Caenorhabditis elegans Dipeptidyl peptidase 3 (dpt-1) [G5ECW7]

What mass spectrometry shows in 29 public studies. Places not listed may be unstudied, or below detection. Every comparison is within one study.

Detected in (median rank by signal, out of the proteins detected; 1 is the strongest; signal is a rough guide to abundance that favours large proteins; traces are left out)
young adult: #310 of 4900 (3 studies, 190 to 360)
embryo: #260 of 1900 (1 study)
dauer larva: #360 of 3100 (1 study)
whole animal: #450 of 4700 (4 studies, 160 to 600)
larva: #560 of 3300 (1 study)
whole body: #560 of 3300 (8 studies, middle half 370 to 930)
whole organism: #670 of 4100 (6 studies, 410 to 960)
whole worm: #450 of 1400 (1 study)
gonad: #750 of 2500 (1 study)
L4 larva: #670 of 1700 (1 study)
intestine: #890 of 2100 (1 study)
adult worm: #960 of 2100 (1 study)

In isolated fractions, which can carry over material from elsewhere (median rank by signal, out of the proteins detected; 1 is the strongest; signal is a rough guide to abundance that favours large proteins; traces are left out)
whole-animal lysate, soluble fraction: #500 of 4000 (1 study)
whole-animal lysate, insoluble fraction: #560 of 2700 (1 study)
whole animal, insoluble fraction: #690 of 3900 (1 study)

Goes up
day 15 vs day 1 of adulthood, wild type, in whole adult C. elegans worms: 1.8x (n=4)

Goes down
L3 larvae (exiting dauer) vs dauer larvae, in whole daf-2(e1370) mutant Caenorhabditis elegans larvae: 1.9x (n=3)
added Hsp16.2 vs no added chaperone, in insoluble fraction of lysate from non-synchronized hsp-17 deletion Caenorhabditis elegans heated at 37 °C: 1.8x (n=4)

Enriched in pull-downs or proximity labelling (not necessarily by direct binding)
Sip1 pull-down vs pre-immune serum control, at 37 °C, in antiserum co-immunoprecipitations from lysate of mixed-stage Caenorhabditis elegans worms: 4.6x (n=3)
Hsp16.2 pull-down vs pre-immune serum control, at 37 °C, in antiserum co-immunoprecipitations from lysate of mixed-stage Caenorhabditis elegans worms: 4x (n=3)

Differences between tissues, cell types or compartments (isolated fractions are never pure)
gonad vs intestine, tissue pooled from five worms, in Caenorhabditis elegans: 2x higher (n=4)